== PDCD4 Programmed cell death protein 4 in Homo sapiens (entries 1 to 291 of 1166) ==

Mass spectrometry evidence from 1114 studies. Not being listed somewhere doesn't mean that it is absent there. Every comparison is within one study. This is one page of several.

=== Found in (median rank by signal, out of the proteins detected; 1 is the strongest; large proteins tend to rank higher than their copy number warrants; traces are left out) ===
• memory T cells  #220 of 5500 (1 study)
• exocrine pancreas  #230 of 5800 (2 studies, 130 to 330)
• JeKo-1 cells  #260 of 5500 (1 study)
• B cells  #190 of 2900 (3 studies, 150 to 700)
• B-ALL cells  #150 of 1800 (1 study)
• naive T cells  #290 of 5400 (1 study)
• SET-2 cells  #340 of 5900 (1 study)
• CD34+ bone marrow cells  #290 of 4100 (1 study)
• CD4+CCR6+ T cells  #320 of 5000 (1 study)
• HMy2.C1R cells  #430 of 7700 (1 study)
• chronic lymphocytic leukemia cells  #310 of 3800 (3 studies, 80 to 340)
• HFFF-TERT fibroblasts (Homo sapiens with human cytomegalovirus)  #390 of 5800 (1 study)
• conventional CD4+ T cells  #280 of 3000 (1 study)
• induced regulatory T cells  #310 of 3500 (1 study)
• CD3+ T cells  #290 of 3100 (1 study)
• TEX cells  #440 of 6800 (1 study)
• epidermis of skin equivalent  #330 of 3700 (1 study)
• colon goblet cells  #450 of 6800 (1 study)
• naive B cells  #320 of 3300 (2 studies, 240 to 390)
• VCaP cells  #440 of 6300 (2 studies, 350 to 520)
• OCI-AML5 cells  #430 of 5900 (1 study)
• COR-L24 cells  #520 of 8500 (1 study)
• mammary xenograft tumor (Homo sapiens with Mus musculus)  #520 of 8100 (1 study)
• mobilized peripheral blood CD34+ cells  #530 of 8300 (1 study)
• nasal mucosa  #370 of 4000 (1 study)
• mesangial cells  #500 of 6800 (1 study)
• pancreatic islets  #430 of 4700 (3 studies, 350 to 1000)
• MV4-11 cells  #500 of 6300 (6 studies, 300 to 900)
• T47D cells  #420 of 4300 (8 studies, middle half 280 to 680)
• epidermis  #310 of 2300 (3 studies, 170 to 930)
• ML-2 cells  #500 of 5800 (1 study)
• Kasumi-1 cells  #440 of 4500 (3 studies, 350 to 770)
• QBI-293 cells  #560 of 7000 (1 study)
• peripheral blood leukemia cells  #500 of 5600 (3 studies, 490 to 550)
• umbilical cord blood  #310 of 2200 (1 study)
• leukemic stem/progenitor cells  #610 of 7800 (1 study)
• placenta barrier model  #580 of 7000 (1 study)
• pancreas  #420 of 3600 (6 studies, 250 to 590)
• colorectal adenoma  #510 of 5200 (2 studies, 420 to 610)
• endothelial colony forming cells  #660 of 8300 (1 study)
• AMO-1 cells  #530 of 5300 (1 study)
• OCI-AML2 cells  #540 of 5200 (2 studies, 480 to 600)
• peripheral blood AML blasts  #560 of 5500 (1 study)
• peripheral blood mononuclear cells  #580 of 5900 (5 studies, 67 to 1800)
• organotypic epidermis  #620 of 6700 (1 study)
• HEK293A cells  #500 of 4400 (1 study)
• GSC456 glioblastoma stem cells  #640 of 7000 (1 study)
• thymus  #420 of 3100 (1 study)
• regulatory T cells  #430 of 3100 (1 study)
• colon mucosa  #480 of 3700 (4 studies, 450 to 570)
• HD-MB03 cells  #520 of 4300 (2 studies, 480 to 550)
• lymphoblastoid cells  #480 of 3600 (2 studies, 320 to 640)
• CD34+ hematopoietic stem/progenitor cells  #670 of 7000 (1 study)
• DKFZ-BT40 cells  #610 of 5600 (1 study)
• iPSC-derived podocytes  #480 of 3400 (1 study)
• EOL-1 cells  #630 of 5900 (1 study)
• synovial membrane  #690 of 7000 (1 study)
• CD8+ T cell clones  #440 of 2800 (1 study)
• transplanted colon organoids  #570 of 4700 (1 study)
• NCI-H838 cells  #470 of 3100 (1 study)
• skin organoid epidermis  #700 of 7100 (1 study)
• CD4+ T cells  #600 of 5200 (4 studies, 290 to 1900)
• tumor  #680 of 6200 (1 study)
• colon  #560 of 4300 (9 studies, middle half 440 to 880)
• NCM460 cells  #320 of 1300 (1 study)
• AML cells  #670 of 6000 (3 studies, 500 to 830)
• SU-DIPGXIII cells  #440 of 2600 (1 study)
• OVSAHO cells  #620 of 5000 (1 study)
• lymph node  #390 of 2000 (1 study)
• PLB-985 cells  #670 of 5900 (1 study)
• breast tumor  #530 of 3700 (8 studies, middle half 450 to 630)
• MEG-01 cells  #750 of 7300 (2 studies, 550 to 960)
• KG-1a cells  #690 of 6000 (1 study)
• peripheral blood leukocytes  #570 of 4100 (1 study)
• C1R cells  #430 of 2200 (1 study)
• prostate tumor orthograft (Homo sapiens with Mus musculus)  #490 of 3000 (1 study)
• prostate cancer organoids  #760 of 7100 (1 study)
• RPMI-8226 cells  #630 of 4900 (3 studies, 450 to 680)
• ME-1 cells  #690 of 5800 (1 study)
• LS180 cells  #970 of 11000 (1 study)
• BT40 cells  #630 of 4600 (1 study)
• HEL92.1.7 cells  #720 of 5800 (1 study)
• rectal cancer  #610 of 4000 (1 study)
• HEK293 Flp-In cells  #910 of 8400 (1 study)
• stem cell-derived islets  #680 of 4700 (1 study)
• MUTZ-3 cells  #640 of 4200 (1 study)
• exocrine pancreas parenchyma  #500 of 2500 (1 study)
• LUHMES cells  #690 of 4700 (2 studies, 670 to 700)
• NB4 cells  #710 of 4900 (2 studies, 610 to 810)
• KYSE-270 cells  #930 of 8300 (1 study)
• CD8+ T cells  #500 of 2400 (4 studies, 150 to 900)
• imBMEP-A cells  #620 of 3500 (1 study)
• 143B cells  #720 of 4500 (1 study)
• SK-N-BE(2) cells  #860 of 6600 (2 studies, 770 to 960)
• thyroid gland  #680 of 4000 (3 studies, 550 to 980)
• breast lobules  #320 of 900 (1 study)
• bone marrow  #680 of 3800 (2 studies, 670 to 690)
• skull bone marrow  #730 of 4300 (1 study)
• UT-7 cells  #860 of 5900 (1 study)
• telencephalic organoids  #880 of 5900 (1 study)
• bone marrow leukemic blasts  #530 of 2200 (1 study)
• prostate  #580 of 2500 (4 studies, 390 to 900)
• colon organoids  #680 of 3300 (3 studies, 640 to 1300)
• activated CD4+ T cells  #690 of 3400 (1 study)
• dermal microvascular endothelial cells  #950 of 6500 (1 study)
• adipose tissue mast cells  #640 of 3000 (1 study)
• iris  #620 of 2800 (1 study)
• MCF10A cells  #800 of 4500 (10 studies, middle half 480 to 1000)
• ileum  #710 of 3500 (1 study)
• choroid plexus organoids  #940 of 6300 (1 study)
• colorectal cancer organoids  #820 of 4600 (4 studies, 760 to 870)
• skin  #680 of 3200 (10 studies, middle half 640 to 860)
• differentiated neural progenitor cells  #930 of 5900 (1 study)
• THP-1 cells  #900 of 5500 (14 studies, middle half 720 to 1700)
• MOLM-13 cells  #850 of 4800 (4 studies, 69 to 2100)
• anterior lens capsule  #910 of 5500 (1 study)
• HaCaT cells  #620 of 2500 (9 studies, middle half 490 to 880)
• pancreatic neuroendocrine neoplasm  #1000 of 7000 (1 study)
• ovary  #740 of 3600 (2 studies, 730 to 750)
• testis  #770 of 3900 (2 studies, 530 to 1000)
• KM12 cells  #920 of 5500 (2 studies, 910 to 920)
• intestinal organoid monolayers (Homo sapiens with microbial community)  #990 of 6300 (1 study)
• Burkitt lymphoma tumor  #870 of 4900 (1 study)
• NALM-6 cells  #1100 of 8100 (1 study)
• NCI-H660 cells  #1200 of 9500 (1 study)
• LNCaP cells  #890 of 5000 (8 studies, middle half 790 to 1100)
• dermis  #630 of 2500 (2 studies, 620 to 640)
• OCI-AML3 cells  #830 of 4300 (3 studies, 770 to 1500)
• neural progenitor cells  #1100 of 7300 (3 studies, 880 to 2400)
• tonsil  #770 of 3600 (2 studies, 770 to 780)
• ovarian tumor  #1100 of 7300 (3 studies, 680 to 1900)
• cervical squamous cell carcinoma cells  #1000 of 6300 (1 study)
• esophageal epithelium  #650 of 2500 (1 study)
• spleen  #740 of 3200 (1 study)
• skin tumor  #1100 of 6500 (1 study)
• T-ALL cells  #1100 of 7500 (1 study)
• SIG-M5 cells  #1000 of 5800 (1 study)
• dermal lymphatic endothelial cells  #910 of 4600 (1 study)
• Mono-Mac-6 cells  #1000 of 6000 (1 study)
• pancreatic tumor  #1200 of 7600 (3 studies, 950 to 1500)
• lens  #420 of 980 (1 study)
• SKM-1 cells  #1000 of 6000 (1 study)
• MEL202 R625G-DEG cells  #1200 of 7900 (1 study)
• metastatic pancreatic ductal adenocarcinoma tumor  #1100 of 7000 (1 study)
• placenta  #610 of 2100 (2 studies, 420 to 810)
• jejunal mucosa  #1100 of 6400 (1 study)
• retinal pigment epithelium  #1200 of 7100 (1 study)
• KM12SM cells  #1100 of 6700 (1 study)
• PeTa cells  #850 of 3700 (1 study)
• JJN-3 cells  #1300 of 8400 (1 study)
• breast  #720 of 2600 (5 studies, 440 to 1500)
• vertebra  #1100 of 5700 (1 study)
• AML blasts  #1100 of 5800 (2 studies, 550 to 1600)
• tear fluid  #740 of 2700 (6 studies, 410 to 1500)
• gastric tumor tissue immune cells  #580 of 1600 (1 study)
• ventricular zone  #730 of 2600 (1 study)
• melanoma  #1200 of 7300 (3 studies, 750 to 1300)
• osteosarcoma cells  #1200 of 7100 (1 study)
• iPSC-derived retinal pigment epithelium  #1300 of 7600 (1 study)
• cultured breast cell line  #1200 of 6900 (1 study)
• HFFF2 cells  #1200 of 6700 (1 study)
• esophagus  #770 of 2800 (6 studies, 600 to 1200)
• bone marrow plasma cells  #1000 of 4900 (2 studies, 640 to 1400)
• PL-21 cells  #1100 of 5700 (1 study)
• pancreatic cancer cell lines  #870 of 3500 (1 study)
• T cells  #900 of 3700 (7 studies, 260 to 1900)
• SGBS preadipocytes  #760 of 2600 (1 study)
• Flp-In T-REx 293 cells  #1400 of 8300 (1 study)
• HL-60 cells  #1000 of 4600 (6 studies, 510 to 1700)
• vertebra bone marrow  #1100 of 5400 (1 study)
• UPMD2 cells  #850 of 3200 (1 study)
• KM12C cells  #1300 of 6800 (1 study)
• neuroblastoma cells  #960 of 3800 (1 study)
• stem cell-derived cardiomyocyte aggregates  #970 of 4000 (1 study)
• skin mast cells  #840 of 2900 (1 study)
• ALL-SIL cells  #890 of 3300 (1 study)
• IGROV1 cells  #1100 of 5200 (1 study)
• iPSC-derived neuronal cells  #1400 of 7600 (1 study)
• U1 cells (Homo sapiens with Human immunodeficiency virus 1)  #1300 of 6400 (1 study)
• blood outgrowth endothelial cells  #1400 of 8300 (1 study)
• nasal epithelium ALI culture  #1000 of 4300 (1 study)
• anus  #800 of 2600 (1 study)
• TT cells  #1400 of 8100 (1 study)
• Ewing sarcoma xenograft tumors (Homo sapiens with Mus musculus)  #1200 of 5600 (1 study)
• HEK293 cells  #1200 of 5900 (49 studies, middle half 930 to 1500)
• trigeminal ganglion  #760 of 2300 (1 study)
• cultured adipocytes  #1200 of 6000 (1 study)
• ES-2 cells  #1100 of 4800 (1 study)
• NIH:OVCAR-3 cells  #1100 of 4900 (1 study)
• skin-derived mast cells  #1000 of 4100 (1 study)
• SH-SY5Y cells  #1400 of 7300 (14 studies, middle half 1200 to 2100)
• colorectal tumor  #1000 of 4000 (5 studies, 930 to 1800)
• SD-1 cells  #1200 of 5700 (1 study)
• MDA-MB-415 cells  #1000 of 4000 (1 study)
• neural stem cell spheroids  #840 of 2600 (1 study)
• cardiac endothelial cells  #1500 of 8400 (1 study)
• KG-1 cells  #1300 of 6000 (1 study)
• ARPE-19 cells  #1300 of 6600 (2 studies, 1000 to 1600)
• thyroid  #730 of 1900 (3 studies, 520 to 1100)
• pericytes (Homo sapiens with Severe acute respiratory syndrome coronavirus 2)  #1300 of 6500 (1 study)
• osteoblasts  #1400 of 7100 (1 study)
• acute myeloid leukemia cells  #1100 of 4300 (1 study)
• myotubes  #980 of 3500 (2 studies, 650 to 1300)
• lentoid bodies  #1600 of 8700 (1 study)
• MDA-MB-231-LM2 cells  #1300 of 5600 (1 study)
• pelvis  #1200 of 5400 (1 study)
• kidney endothelial cells  #1600 of 8500 (1 study)
• head and neck squamous cell carcinoma tumor  #1600 of 9200 (1 study)
• Jurkat cells  #1400 of 6500 (13 studies, middle half 1000 to 1900)
• olfactory mucosa  #990 of 3300 (1 study)
• pelvis bone marrow  #1300 of 5500 (1 study)
• intermediate monocytes  #1100 of 4100 (1 study)
• hematopoietic stem cells  #1000 of 3500 (1 study)
• iPSC-derived midbrain progenitor cells  #1400 of 6700 (1 study)
• brown adipocytes  #960 of 3100 (1 study)
• monocytes  #940 of 2900 (4 studies, 610 to 1700)
• liver endothelial cells  #1600 of 8400 (1 study)
• mammary gland  #540 of 950 (1 study)
• RC-K8 cells  #1500 of 7800 (1 study)
• aortic endothelial cells  #1400 of 6100 (2 studies, 1300 to 1400)
• low-density neutrophils  #980 of 3100 (1 study)
• oral squamous cell carcinoma  #1200 of 4600 (1 study)
• 92-1 cells  #970 of 2900 (1 study)
• coronary artery endothelial cells  #1100 of 3900 (4 studies, 840 to 1200)
• CD4+ CAR-T cells  #1300 of 5100 (1 study)
• A2780 cells  #1600 of 7300 (3 studies, 1400 to 3000)
• lung airway cells  #700 of 1500 (1 study)
• LNCaP AI cells  #1500 of 6700 (1 study)
• lung endothelial cells  #1700 of 8500 (1 study)
• NBL-S cells  #1100 of 3900 (1 study)
• intestine  #890 of 2400 (2 studies, 340 to 1400)
• pericytes (Homo sapiens with Human immunodeficiency virus 1 with Severe acute respiratory syndrome coronavirus 2)  #1500 of 6500 (1 study)
• prostate cancer cells  #1500 of 7100 (3 studies, 1100 to 4400)
• HBEC3-KT cells  #1300 of 4600 (1 study)
• proximal colon  #720 of 1600 (1 study)
• T24 cells  #1500 of 6400 (2 studies, 1200 to 1800)
• H292 cells  #760 of 1700 (1 study)
• OCI-Ly1 cells  #1700 of 7900 (1 study)
• kidney organoids  #1200 of 3800 (2 studies, 930 to 1400)
• giant cell tumor of bone cells  #1600 of 7000 (1 study)
• BT-549 cells  #1600 of 7000 (3 studies, 1200 to 2200)
• HPAF-II cells  #980 of 2700 (3 studies, 820 to 1500)
• Ramos cells  #1300 of 4500 (5 studies, 1200 to 2700)
• ocular surface  #760 of 1600 (1 study)
• MM6 cells  #1500 of 5900 (1 study)
• jejunal enterocytes  #1500 of 6200 (1 study)
• neuroepithelial stem cells  #1100 of 3200 (1 study)
• chorionic villi  #740 of 1500 (1 study)
• U937 cells  #1400 of 5400 (6 studies, 330 to 2200)
• 22Rv1 cells  #1400 of 5200 (7 studies, 520 to 2700)
• umbilical vein endothelial cells  #1400 of 5400 (5 studies, 1100 to 3000)
• OVCAR-3 cells  #1800 of 8700 (2 studies, 1400 to 2200)
• neural stem cells  #1800 of 8400 (2 studies, 580 to 3000)
• H1299 cells  #1700 of 7300 (3 studies, 940 to 2900)
• BJ-5ta cells  #1600 of 6400 (1 study)
• HT-1080 cells  #1400 of 5000 (5 studies, 1300 to 3400)
• HT-29 cells  #1800 of 8300 (4 studies, 1400 to 5000)
• LM3 cells  #1400 of 5300 (1 study)
• KURAMOCHI cells  #1400 of 5100 (1 study)
• BxPC-3 cells  #1100 of 3400 (2 studies, 1100 to 1200)
• brain endothelial cells  #1800 of 8500 (1 study)
• Merkel cell carcinoma xenograft tumor (Homo sapiens with Mus musculus)  #2100 of 11000 (1 study)
• HCA2 fibroblasts  #880 of 2000 (1 study)
• honeycomb cyst airway  #1200 of 3500 (1 study)
• BE(2)-C cells  #1500 of 5400 (2 studies, 1100 to 1900)
• endothelial cells  #1300 of 4300 (1 study)
• placental villi (Homo sapiens with Zika virus)  #1100 of 3200 (1 study)
• myoblasts  #900 of 2000 (1 study)
• brain organoids (Homo sapiens with Oropouche virus)  #1500 of 5200 (1 study)
• N/TERT keratinocytes  #1400 of 4700 (1 study)
• ovarian carcinoma  #1300 of 4400 (1 study)
• NB1 cells  #1800 of 8300 (2 studies, 1200 to 2400)
• urothelial cells  #1800 of 7500 (1 study)
• dermal interstitial fluid  #720 of 1300 (1 study)
• KM12L4a cells  #1500 of 5600 (1 study)
• placental villi  #1200 of 3200 (1 study)
• distal colon  #800 of 1600 (1 study)
• pheochromocytoma cells  #1200 of 3600 (1 study)
• liver metastasis  #1700 of 7000 (1 study)
• H441 cells  #1800 of 7700 (2 studies, 1500 to 2100)
• H460 cells  #1400 of 4800 (2 studies, 1200 to 1600)
• skin dermal-epidermal junction  #620 of 920 (1 study)
• HUVEC  #1700 of 6500 (5 studies, 1000 to 2400)
• skeletal muscle myotubes  #1200 of 3400 (2 studies, 1100 to 1300)
• iPSC-derived cardioids  #1400 of 4600 (1 study)
• ascending colon  #980 of 2300 (1 study)
• SK-N-BE(2) cells (Homo sapiens with Human alphaherpesvirus 3)  #1500 of 5600 (1 study)
• MDA-MB-468 cells  #1600 of 6200 (4 studies, 1400 to 2500)
• terminal ileum  #810 of 1500 (1 study)
• LOUCY cells  #1300 of 3600 (1 study)
• RS4;11 cells  #1600 of 5800 (1 study)